**Protein content of pooled type 2 fibres from human vastus lateralis before sprint interval training (placebo group) (1 to 475 of 1901)**

Vastus lateralis biopsies were taken from young men before three weeks of sprint interval training, in the placebo arm of a trial that tested high-dose vitamin C and E. Individual fibres were typed by western blot and pooled into type 2 (fast-twitch) samples for label-free data-independent mass spectrometry. Type 2 fibres in human leg muscle express the fast myosins MYH2 and MYH1 and depend more on glycolysis than type 1 fibres.

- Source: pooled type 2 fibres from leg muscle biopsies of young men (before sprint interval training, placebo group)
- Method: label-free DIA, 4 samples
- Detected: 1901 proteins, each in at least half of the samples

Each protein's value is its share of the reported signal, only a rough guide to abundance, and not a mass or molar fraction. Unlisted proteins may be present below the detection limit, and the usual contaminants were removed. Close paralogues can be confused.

Rank,Symbol,Abundance (%)
1,MB,15
2,ACTA1,10
3,MYH2,4.3
4,MYL1,3.9
5,CKM,3.5
6,MYL11,2.9
7,MYH1,2.9
8,GAPDH,2.7
9,ALDOA,2.4
10,FHL1,2.2
11,CA3,2.2
12,TPM1,2.1
13,MYH7,2.1
14,TNNT3,1.8
15,PYGM,1.1
16,TNNC2,1
17,TPM2,1
18,TPI1,0.88
19,ACTN2,0.84
20,PGK1,0.75
21,PKM,0.7
22,CASQ1,0.53
23,PDLIM5,0.47
24,HSPB1,0.44
25,ENO3,0.44
26,CKMT2,0.43
27,TNNI2,0.4
28,TTN,0.39
29,PGAM2,0.39
30,MYOM2,0.39
31,CRYAB,0.38
32,MYBPC1,0.38
33,AK1,0.37
34,SLC25A4,0.37
35,FLNC,0.36
36,ATP5F1A,0.35
37,ATP2A1,0.34
38,LDB3,0.29
39,ATP5F1B,0.25
40,NEB,0.25
41,HSPA8,0.23
42,DES,0.22
43,MYH13,0.22
44,LDHA,0.21
45,PEBP1,0.21
46,ACTN3,0.21
47,PDLIM3,0.21
48,IDH2,0.2
49,EEF1A2,0.19
50,GOT1,0.18
51,MDH2,0.18
52,MYOZ1,0.17
53,MYH3,0.16
54,CYCS,0.15
55,TUBB4B,0.15
56,ACO2,0.15
57,MYBPC2,0.15
58,PFKM,0.14
59,AGL,0.14
60,HSPA1A/HSPA1B,0.13
61,MYOT,0.13
62,PGM1,0.13
63,FABP3,0.12
64,MYL3,0.12
65,MDH1,0.11
66,FBP2,0.11
67,TUBA4A,0.11
68,TNNT1,0.11
69,COX4I1,0.1
70,GPI,0.1
71,MYOM1,0.099
72,ENO2,0.098
73,UQCRC2,0.097
74,PRDX6,0.09
75,UQCRC1,0.09
76,ACTB,0.088
77,HSPB6,0.086
78,NME1,0.086
79,CYC1,0.085
80,KLHL41,0.085
81,PRDX2,0.08
82,SOD1,0.075
83,CFL2,0.075
84,XIRP2,0.072
85,GOT2,0.07
86,TF,0.07
87,GRHPR,0.07
88,IGHG1,0.069
89,SH3BGR,0.066
90,COX5A,0.065
91,AKR1A1,0.064
92,AMPD1,0.063
93,ACTN4,0.063
94,ANXA6,0.062
95,MYL2,0.062
96,SVIL,0.061
97,EIF5A,0.06
98,CS,0.06
99,ACADVL,0.06
100,TRIM72,0.059
101,ATP5F1C,0.059
102,UQCRFS1,0.057
103,APOA1,0.057
104,LGALS1,0.057
105,GSTM2,0.056
106,ENO1,0.055
107,AKR1B1,0.055
108,ESD,0.055
109,MT-CO2,0.054
110,HSP90AB1,0.052
111,CSRP3,0.052
112,SLC25A12,0.051
113,BIN1,0.051
114,HBD,0.05
115,RTN4,0.05
116,GPD1,0.049
117,CISD1,0.049
118,NDUFA8,0.049
119,APOBEC2,0.049
120,BAG3,0.047
121,CMBL,0.047
122,HSPB7,0.047
123,FTH1,0.046
124,MACROD1,0.046
125,PDLIM7,0.045
126,MYH8,0.045
127,UBB/UBC/RPS27A/…,0.045
128,HADHA,0.044
129,COL1A1,0.044
130,SPTB,0.044
131,CYB5R3,0.044
132,PRDX3,0.043
133,NDUFS4,0.043
134,NDUFB10,0.042
135,VDAC1,0.041
136,BLVRB,0.041
137,UQCRH,0.041
138,CA1,0.04
139,YWHAE,0.04
140,SYNM,0.039
141,SERPINA1,0.039
142,SYNPO2,0.039
143,GSTP1,0.039
144,COL6A3,0.039
145,SOD2,0.039
146,TNNI1,0.038
147,NDRG2,0.038
148,PYGB,0.038
149,TPM3,0.037
150,PARK7,0.037
151,IGKC,0.037
152,HSPB2,0.037
153,ANXA5,0.037
154,NDUFS3,0.036
155,ATP5PB,0.036
156,FHL3,0.036
157,GATD3,0.036
158,WDR1,0.035
159,CAPZA2,0.035
160,RYR1,0.035
161,UGP2,0.035
162,HSPA2,0.034
163,UTRN,0.034
164,LACTB,0.034
165,PLEC,0.034
166,GLO1,0.033
167,SLC25A3,0.033
168,OGDH,0.033
169,TMOD4,0.032
170,CYB5R1,0.032
171,NDUFV1,0.032
172,COL6A1,0.032
173,PRDX1,0.032
174,SRL,0.032
175,NDUFS1,0.032
176,PDHA1,0.032
177,DBI,0.031
178,ACOT2,0.031
179,ATP5PO,0.031
180,PRDX5,0.031
181,ACTG2,0.031
182,SUCLG1,0.03
183,VDAC2,0.03
184,NDUFB11,0.03
185,SLC4A1,0.03
186,ALDOC,0.03
187,MT-CYB,0.03
188,SYPL2,0.03
189,VAPA,0.029
190,PADI2,0.029
191,HADH,0.029
192,LRRC20,0.029
193,IMMT,0.029
194,HSPG2,0.029
195,ECI1,0.029
196,GYG1,0.029
197,NDUFS2,0.028
198,ADSS1,0.028
199,MYBPH,0.028
200,RAN,0.028
201,COQ9,0.028
202,TXN,0.028
203,UBE2N,0.027
204,IGFN1,0.027
205,DLST,0.027
206,ACSL1,0.026
207,HSDL2,0.026
208,DECR1,0.026
209,HSPA6,0.026
210,ANKRD2,0.026
211,COL1A2,0.026
212,SMTNL1,0.026
213,ACTN1,0.026
214,NDUFA7,0.026
215,RTN2,0.026
216,DLD,0.026
217,OBSCN,0.025
218,NDUFS8,0.025
219,ATP5MF,0.025
220,DMD,0.025
221,NPEPPS,0.025
222,NDUFA13,0.025
223,MYOZ3,0.025
224,MYOM3,0.025
225,UBE2L3,0.024
226,NNT,0.024
227,FH,0.024
228,SDHA,0.024
229,HSPE1,0.024
230,HINT1,0.023
231,FKBP3,0.023
232,XIRP1,0.023
233,MTHFD1,0.023
234,COL4A1,0.023
235,CAV1,0.023
236,COL6A2,0.023
237,CKB,0.023
238,CALM2,0.023
239,PSMD6,0.022
240,TNNC1,0.022
241,S100A9,0.022
242,FGB,0.022
243,HADHB,0.022
244,SMPX,0.022
245,PDHB,0.022
246,IGHG2,0.022
247,CD59,0.022
248,LMCD1,0.022
249,APOA4,0.021
250,HSP90AA1,0.021
251,VDAC3,0.021
252,DYNC1H1,0.021
253,FGG,0.021
254,PHPT1,0.02
255,VCP,0.02
256,SYNPO2L,0.02
257,TALDO1,0.02
258,ACAT1,0.02
259,HHATL,0.02
260,UQCR10,0.02
261,CA2,0.02
262,CRAT,0.02
263,SUCLA2,0.02
264,OGN,0.02
265,COX6C,0.019
266,BSG,0.019
267,GYS1,0.019
268,PHKA1,0.019
269,NOL3,0.019
270,NME2,0.019
271,FGA,0.019
272,NME2P1,0.019
273,GSTM1,0.019
274,COQ8A,0.019
275,HAGH,0.019
276,COL4A2,0.018
277,SPTA1,0.018
278,CAP2,0.018
279,ATP5PF,0.018
280,SAR1B,0.018
281,PPP2R1A,0.018
282,DNPH1,0.018
283,SDHB,0.018
284,TUFM,0.018
285,UQCRQ,0.018
286,ARL6IP5,0.017
287,LGALS3,0.017
288,NID1,0.017
289,NIPSNAP2,0.017
290,SELENBP1,0.017
291,NDUFB9,0.017
292,VIM,0.017
293,SUGT1,0.017
294,NRAP,0.017
295,MGST3,0.017
296,ATP5PD,0.017
297,CACNG1,0.016
298,CAMK2A,0.016
299,UQCRB,0.016
300,PHKG1,0.016
301,HP,0.016
302,NDUFA12,0.016
303,GDI2,0.016
304,ORM1,0.016
305,AK3,0.016
306,GIPC1,0.016
307,HSPA5,0.016
308,LMNA,0.016
309,FITM1,0.016
310,NDUFA10,0.015
311,SLC25A11,0.015
312,DLAT,0.015
313,S100A8,0.015
314,ETFA,0.015
315,P4HB,0.015
316,CDH13,0.015
317,CAT,0.015
318,HNRNPA3,0.015
319,PTGES2,0.015
320,FLNA,0.015
321,WARS1,0.015
322,EIF4A2,0.015
323,TUBB,0.015
324,STBD1,0.015
325,SKP1,0.014
326,ADSL,0.014
327,HSPD1,0.014
328,COX6B1,0.014
329,GSN,0.014
330,CAVIN1,0.014
331,PHB2,0.014
332,VCL,0.014
333,CSTB,0.014
334,GSTM3,0.014
335,TTR,0.014
336,NIPSNAP3B,0.014
337,ISOC2,0.014
338,NDUFA9,0.014
339,PYGL,0.014
340,CACNA1S,0.014
341,PLCL1,0.014
342,S100A1,0.014
343,HPX,0.014
344,NT5C3A,0.014
345,HBG2,0.014
346,PACSIN3,0.014
347,CPT1B,0.014
348,COQ5,0.014
349,MAOB,0.014
350,CAPZB,0.014
351,COX5B,0.014
352,TPT1,0.014
353,NDUFB8,0.013
354,TCAP,0.013
355,CASQ2,0.013
356,SMYD1,0.013
357,PREP,0.013
358,DTNA,0.013
359,ANXA2,0.013
360,NT5C1A,0.013
361,COX7A1,0.013
362,CALU,0.013
363,TMEM11,0.013
364,PHB1,0.013
365,COPS6,0.013
366,ETFDH,0.013
367,IGHA1,0.013
368,HSPA9,0.013
369,PSAP,0.013
370,PPP1CB,0.013
371,ACYP2,0.013
372,PRKACA,0.013
373,LRRC47,0.013
374,PCMT1,0.013
375,EPHX1,0.013
376,PPIA,0.013
377,LTA4H,0.012
378,GSTO1,0.012
379,A2M,0.012
380,AIFM1,0.012
381,HRC,0.012
382,NDUFA5,0.012
383,SAMM50,0.012
384,TWF2,0.012
385,DYSF,0.012
386,TMEM205,0.012
387,LANCL1,0.012
388,GPT,0.012
389,PFKL,0.012
390,GBE1,0.012
391,TPM4,0.012
392,YWHAG,0.011
393,RPLP2,0.011
394,CBR1,0.011
395,KLHL40,0.011
396,NDUFV2,0.011
397,UBA1,0.011
398,ECHS1,0.011
399,MAP4,0.011
400,CAB39,0.011
401,AK2,0.011
402,VPS29,0.011
403,ADPRHL1,0.011
404,CACNB1,0.011
405,OTUB1,0.011
406,EEF2,0.011
407,CMYA5,0.011
408,ATP5F1D,0.011
409,FAM162A,0.011
410,PROB1,0.011
411,CHCHD3,0.011
412,DCN,0.011
413,USP5,0.011
414,CYB5B,0.011
415,FHOD1,0.011
416,RPS6KA3,0.011
417,PSMC4,0.011
418,GPD2,0.011
419,EEF1G,0.011
420,MYH9,0.011
421,AHNAK,0.011
422,NACA,0.011
423,CALR,0.011
424,PRKAR2A,0.011
425,PGAM1,0.01
426,PHKB,0.01
427,VAPB,0.01
428,NAMPT,0.01
429,ATP5ME,0.01
430,ENDOD1,0.01
431,HIBADH,0.01
432,PSMA6,0.01
433,LMAN1,0.01
434,PPP1R3A,0.01
435,ACTBL2,0.01
436,CACNA2D1,0.01
437,PLIN3,0.01
438,MT-ND5,0.01
439,ACADM,0.01
440,FBN1,0.01
441,MYLK2,0.01
442,PSMC3,0.01
443,QDPR,0.01
444,CAPN1,0.01
445,SPEG,0.01
446,IGLL5,0.0099
447,POTEI,0.0099
448,ACO1,0.0099
449,EIF2S1,0.0097
450,PRKAR1A,0.0097
451,HK1,0.0097
452,MAPT,0.0096
453,ATIC,0.0096
454,DUSP3,0.0096
455,MYL5,0.0096
456,PSMC1,0.0095
457,LAMC1,0.0095
458,FABP4,0.0095
459,IDH3A,0.0095
460,PCBD2,0.0095
461,SERPINC1,0.0095
462,HSPB8,0.0094
463,CFL1,0.0094
464,L2HGDH,0.0093
465,ECH1,0.0093
466,AHSG,0.0093
467,EEF1D,0.0093
468,PSMB7,0.0093
469,HSPB3,0.0093
470,COA1,0.0092
471,ATP1A2,0.0092
472,GAMT,0.0091
473,HMGB1,0.0091
474,LAMA2,0.009
475,APOOL,0.009

Fast myosins MYH2 and MYH1, fast troponins TNNT3 and TNNC2, and glycolytic enzymes such as GAPDH, aldolase A and muscle glycogen phosphorylase are prominent. Some MYH7 is detected, which may come from hybrid fibres or imperfect pooling. Hemoglobin and albumin reflect blood carried over with the dissected fibres.